**Pappalysin-1 (Pappa), Mus musculus**

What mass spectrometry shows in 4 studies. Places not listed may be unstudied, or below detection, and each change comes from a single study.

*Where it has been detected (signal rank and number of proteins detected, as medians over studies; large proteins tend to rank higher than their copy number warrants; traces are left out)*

• NIH-3T3 cells: no. 3900 of 5700 (1 study)

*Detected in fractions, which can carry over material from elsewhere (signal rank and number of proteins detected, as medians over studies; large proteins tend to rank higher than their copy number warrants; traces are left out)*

• mouse embryonic fibroblasts, extracellular vesicles: no. 52 of 280 (1 study)

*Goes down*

• matrix vesicles isolated from extracellular matrix of MC3T3-E1 mouse osteoblast cultures; day 21 vs day 7 of osteogenic differentiation: 1.5-fold (n=3)

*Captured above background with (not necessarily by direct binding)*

• streptavidin pull-downs of biotinylated proteins from cortex of adult mice with astrocyte-specific AAV expression; astrocyte TurboID pull-down vs tdTomato control pull-down, both PBS-injected: quantified only in TurboID PBS (n=3)
• streptavidin pull-downs of biotinylated proteins from cortex of adult mice with astrocyte-specific AAV expression; astrocyte TurboID pull-down vs tdTomato control pull-down, both LPS-injected: quantified only in TurboID LPS (n=3)